Trefoil factor 3 (Tff3), Mus musculus

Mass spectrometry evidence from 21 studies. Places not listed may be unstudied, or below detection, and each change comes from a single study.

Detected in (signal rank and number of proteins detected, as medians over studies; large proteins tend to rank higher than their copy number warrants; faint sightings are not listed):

- feces (Mus musculus with microbial community) | #10 of 170 (1 study)
- intestinal epithelial cells | #210 of 7300 (1 study)
- intestinal organoids | #280 of 4400 (2 studies, 150 to 410)
- small intestine | #650 of 6900 (1 study)
- urine | #270 of 580 (3 studies, 49 to 580)
- jejunum | #1100 of 6700 (2 studies)
- feces (microbial community with Mus musculus) | #410 of 750 (1 study)
- cecal contents (microbial community with Mus musculus) | #640 of 1800 (1 study)
- feces | #480 of 990 (1 study)
- colon epithelium (Mus musculus with Citrobacter rodentium) | #1800 of 6300 (1 study)
- cecum | #1600 of 4200 (1 study)
- intestine | #2200 of 8000 (1 study)
- colon epithelial cells | #3400 of 7300 (2 studies, 3000 to 3900)

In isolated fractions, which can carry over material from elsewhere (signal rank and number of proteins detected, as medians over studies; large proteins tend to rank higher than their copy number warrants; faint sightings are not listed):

- 8661 pancreatic cancer cells, culture medium | #250 of 2600 (1 study)

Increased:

- amniotic fluid of mouse fetuses; day 17 vs day 15: 11× (n=3)
- amniotic fluid of mouse fetuses; day 17 vs day 11: 12× (n=3)

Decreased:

- intestinal epithelial cells isolated from the colon of mice; wild-type Citrobacter rodentium infection vs uninfected: 2.2× (n=2)

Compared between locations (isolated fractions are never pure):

- Mus musculus; distal vs proximal colon epithelium: 2.5× higher (n=4)